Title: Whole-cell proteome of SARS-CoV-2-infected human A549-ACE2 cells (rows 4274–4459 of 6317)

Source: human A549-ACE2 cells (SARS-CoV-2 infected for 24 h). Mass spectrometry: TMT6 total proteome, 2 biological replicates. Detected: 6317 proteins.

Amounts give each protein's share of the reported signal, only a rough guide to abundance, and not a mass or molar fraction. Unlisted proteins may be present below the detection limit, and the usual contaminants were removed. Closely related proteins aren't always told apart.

Symbol	Protein	Abundance (ppm)
CEP41	Centrosomal protein of 41 kDa	33
RNF25	E3 ubiquitin-protein ligase RNF25	33
LENG8	Leukocyte receptor cluster member 8	33
THADA	tRNA (32-2'-O)-methyltransferase regulator THADA	33
HDDC3	Guanosine-3',5'-bis(diphosphate) 3'-pyrophosphohydrolase MESH1	33
ORC1	Origin recognition complex subunit 1	33
BCL2L1	Bcl-2-like protein 1	33
ABT1	Activator of basal transcription 1	33
WASHC2C	WASH complex subunit 2C	33
BAAT	Bile acid-CoA:amino acid N-acyltransferase	33
TBL1XR1	F-box-like/WD repeat-containing protein TBL1XR1	33
MPHOSPH8	M-phase phosphoprotein 8	33
MTFR1	Mitochondrial fission regulator 1	33
POLR3D	DNA-directed RNA polymerase III subunit RPC4	33
KIAA2013	Uncharacterized protein KIAA2013	33
SMAD4	Mothers against decapentaplegic homolog	33
PDE8A	High affinity cAMP-specific and IBMX-insensitive 3',5'-cyclic phosphodiesterase 8A	33
SFT2D3	Vesicle transport protein SFT2C	33
SLC12A4	Solute carrier family 12 member 4	33
MCUR1	Mitochondrial calcium uniporter regulator 1	33
C11orf68	UPF0696 protein C11orf68	33
ELP5	Elongator complex protein 5	33
ACBD6	Acyl-CoA-binding domain-containing protein 6	33
PDCD2	Programmed cell death protein 2	33
MYORG	Myogenesis-regulating glycosidase	33
TAF6L	TAF6-like RNA polymerase II p300/CBP-associated factor-associated factor 65 kDa subunit 6L	33
MGST1	Microsomal glutathione S-transferase 1	33
FTSJ1	tRNA (cytidine(32)/guanosine(34)-2'-O)-methyltransferase	33
FTH1	Ferritin heavy chain	33
CCDC18	Coiled-coil domain-containing protein 18	33
BCAS3	BCAS3 microtubule associated cell migration factor	33
ACAD11	Acyl-CoA dehydrogenase family member 11	33
COQ6	Ubiquinone biosynthesis monooxygenase COQ6, mitochondrial	33
CISD3	CDGSH iron-sulfur domain-containing protein 3, mitochondrial	33
FAM83H	Protein FAM83H	33
SAP130	Histone deacetylase complex subunit SAP130	33
CISD1	CDGSH iron-sulfur domain-containing protein 1	33
TANC2	Protein TANC2	33
POLR3F	DNA-directed RNA polymerase III subunit RPC6	33
MLLT1	Protein ENL	33
TLCD3A	TLC domain-containing protein 3A	33
PARD6B	Partitioning defective 6 homolog beta	33
ABCB8	Mitochondrial potassium channel ATP-binding subunit	33
NCOA6	Nuclear receptor coactivator 6	33
URGCP	Up-regulator of cell proliferation	33
CCDC186	Coiled-coil domain-containing protein 186	33
PRAG1	Inactive tyrosine-protein kinase PRAG1	32
GOLPH3L	Golgi phosphoprotein 3-like	32
TEX2	Testis-expressed protein 2	32
TENM3	Teneurin-3	32
NBEAL2	Neurobeachin-like protein 2	32
INTS10	Integrator complex subunit 10	32
DAXX	Death domain-associated protein 6	32
HMGXB4	HMG domain-containing protein 4	32
ACTR8	Actin-related protein 8	32
KYAT1	Kynurenine--oxoglutarate transaminase 1	32
PIP4K2B	Phosphatidylinositol 5-phosphate 4-kinase type-2 beta	32
COMMD10	COMM domain containing 10, isoform CRA_b	32
KIF20A	Kinesin-like protein KIF20A	32
HNMT	Histamine N-methyltransferase	32
ZNF217	Zinc finger protein 217	32
RBM15B	Putative RNA-binding protein 15B	32
PPIC	Peptidyl-prolyl cis-trans isomerase C	32
NR0B1	Nuclear receptor subfamily 0 group B member 1	32
CIAO1	Probable cytosolic iron-sulfur protein assembly protein CIAO1	32
ZWINT	Outer kinetochore KNL1 complex subunit ZWINT	32
SYNC	Syncoilin	32
TRAF6	TNF receptor-associated factor 6	32
TIMM29	Mitochondrial import inner membrane translocase subunit Tim29	32
PODXL	Podocalyxin	32
PHLDB1	Pleckstrin homology-like domain family B member 1	32
USP32	Ubiquitin carboxyl-terminal hydrolase 32	32
CDK5RAP1	Mitochondrial tRNA methylthiotransferase CDK5RAP1	32
GPR107	Protein GPR107	32
ACAD10	Acyl-CoA dehydrogenase family member 10	32
TPCN1	Two pore calcium channel protein 1	32
DVL2	Segment polarity protein dishevelled homolog DVL-2	32
PLSCR1	Phospholipid scramblase	32
EPCAM	Epithelial cell adhesion molecule	32
CBLL1	RING-type E3 ubiquitin transferase	32
HEATR3	HEAT repeat-containing protein 3	32
EMP2	Epithelial membrane protein 2	32
ZFYVE21	Zinc finger FYVE domain-containing protein 21	32
MCAT	Malonyl-CoA-acyl carrier protein transacylase, mitochondrial	32
TSSC4	Protein TSSC4	32
P3H3	Prolyl 3-hydroxylase 3	32
CBX1	Chromobox protein homolog 1	32
SDHAF3	Succinate dehydrogenase assembly factor 3, mitochondrial	32
SLC25A32	Solute carrier family 25 member 32	32
RBSN	Rabenosyn-5	32
EMSY	BRCA2-interacting transcriptional repressor EMSY	32
PLPP3	Phospholipid phosphatase 3	32
SURF1	Surfeit locus protein 1	32
ITPK1	Inositol-tetrakisphosphate 1-kinase	32
IAH1	Isoamyl acetate-hydrolyzing esterase 1 homolog	32
WRNIP1	ATPase WRNIP1	32
MPI	Mannose-6-phosphate isomerase	32
PARP2	Poly [ADP-ribose] polymerase	32
RALBP1	RalA-binding protein 1	32
ATR	Serine/threonine-protein kinase ATR	32
MAP2K3	Dual specificity mitogen-activated protein kinase kinase 3	32
WARS2	Tryptophan--tRNA ligase, mitochondrial	32
MED4	Mediator of RNA polymerase II transcription subunit 4	31
PTBP2	Polypyrimidine tract-binding protein 2	31
TOX4	TOX high mobility group box family member 4	31
HS2ST1	Heparan sulfate 2-O-sulfotransferase 1	31
SLC25A4	ADP/ATP translocase 1	31
HGSNAT	Heparan-alpha-glucosaminide N-acetyltransferase	31
TRMT11	tRNA (guanine(10)-N(2))-methyltransferase TRMT11	31
NLRP10	NACHT, LRR and PYD domains-containing protein 10	31
CETN3	Centrin-3	31
TUBB3	Tubulin beta-3 chain	31
FOXK2	Forkhead box protein K2	31
YTHDF1	YTH domain-containing family protein 1	31
DCAF8	DDB1- and CUL4-associated factor 8	31
PAPOLG	Poly(A) polymerase gamma	31
NHEJ1	Non-homologous end-joining factor 1	31
CEP350	Centrosome-associated protein 350	31
DNA2	DNA replication ATP-dependent helicase/nuclease	31
SCRN2	Secernin-2	31
MED13L	Mediator of RNA polymerase II transcription subunit 13	31
TSPAN15	Tetraspanin-15	31
STX6	Syntaxin-6	31
ACP2	Lysosomal acid phosphatase	31
TMEM237	Transmembrane protein 237	31
UBR1	E3 ubiquitin-protein ligase UBR1	31
SPCS1	Microsomal signal peptidase 12 kDa subunit	31
CEP135	Centrosomal protein of 135 kDa	31
DNAH5	Dynein axonemal heavy chain 5	31
GNAQ	Guanine nucleotide-binding protein G(q) subunit alpha	31
BANP	Protein BANP	31
TTK	Dual specificity protein kinase TTK	31
BCL10	B-cell lymphoma/leukemia 10	31
SMYD3	Histone-lysine N-methyltransferase SMYD3	31
WIPI2	WD repeat domain phosphoinositide-interacting protein 2	31
TOM1L2	TOM1-like protein 2	31
MRPL35	Large ribosomal subunit protein bL35m	31
ACADS	Short-chain specific acyl-CoA dehydrogenase, mitochondrial	31
MTG1	Mitochondrial GTPase 1	31
CIC	Protein capicua homolog	31
COX6B1	Cytochrome c oxidase subunit 6B1	31
NENF	Neudesin	30
DDX31	RNA helicase	30
STARD7	StAR-related lipid transfer protein 7, mitochondrial	30
TSPYL5	Testis-specific Y-encoded-like protein 5	30
PTGS2	Prostaglandin G/H synthase 2	30
TAF1	Transcription initiation factor TFIID subunit 1	30
CCDC134	Coiled-coil domain-containing protein 134	30
DTL	Denticleless protein homolog	30
PCYT2	Ethanolamine-phosphate cytidylyltransferase	30
AP1G2	AP-1 complex subunit gamma-like 2	30
DHPS	Deoxyhypusine synthase	30
NFXL1	NF-X1-type zinc finger protein NFXL1	30
AP1S1	AP complex subunit sigma	30
IFI35	Interferon-induced 35 kDa protein	30
MLLT3	Protein AF-9	30
KRAS	GTPase KRas	30
RRAGC	Ras-related GTP-binding protein C	30
MED24	Mediator complex subunit 24	30
APBB1IP	Amyloid beta A4 precursor protein-binding family B member 1-interacting protein	30
MACROD1	ADP-ribose glycohydrolase MACROD1	30
EBP	3-beta-hydroxysteroid-Delta(8),Delta(7)-isomerase	30
MSRA	Mitochondrial peptide methionine sulfoxide reductase	30
DHX32	Putative pre-mRNA-splicing factor ATP-dependent RNA helicase DHX32	30
CRIP2	Cysteine-rich protein 2	30
STX3	Syntaxin-3	30
UBE2J1	Ubiquitin-conjugating enzyme E2 J1	30
SPIN1	Spindlin-1	30
EOGT	EGF domain-specific O-linked N-acetylglucosamine transferase	30
HPGD	15-hydroxyprostaglandin dehydrogenase [NAD(+)]	30
KATNA1	Katanin p60 ATPase-containing subunit A1	30
COQ8B	Atypical kinase COQ8B, mitochondrial	30
DDRGK1	DDRGK domain-containing protein 1	30
CDC34	Ubiquitin-conjugating enzyme E2 R1	30
CENPS	Centromere protein S	30
DMTN	Dematin	30
PEX11B	Peroxisomal membrane protein 11B	30
MINK1	Misshapen-like kinase 1	30
TRAPPC2L	Trafficking protein particle complex subunit 2-like protein	30
CMC1	COX assembly mitochondrial protein homolog	30
EMC10	ER membrane protein complex subunit 10	30
TUT4	Terminal uridylyltransferase 4	30
L1RE1	LINE-1 retrotransposable element ORF1 protein	30
POLR3G	DNA-directed RNA polymerase III subunit RPC7	30
H2AX	Histone H2AX	30
C18orf21	UPF0711 protein C18orf21	30